# MAPK1IP1L, mitogen-activated protein kinase 1 interacting protein 1 like, Sus scrofa

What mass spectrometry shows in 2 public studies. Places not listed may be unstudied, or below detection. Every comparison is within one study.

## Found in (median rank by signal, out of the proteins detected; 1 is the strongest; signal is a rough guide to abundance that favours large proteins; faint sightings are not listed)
- longissimus dorsi muscle  rank 1800 of 5100 (1 study)
- pancreatic ductal organoids  rank 3600 of 8300 (1 study)

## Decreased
- longissimus dorsi muscle of large-body Lijiang pigs; 6 months vs 0 months old, large-body Lijiang pigs: 2-fold (n=3)
- longissimus dorsi muscle of small-body Lijiang pigs; 6 months vs 0 months old, small-body Lijiang pigs: 1.6-fold (n=3)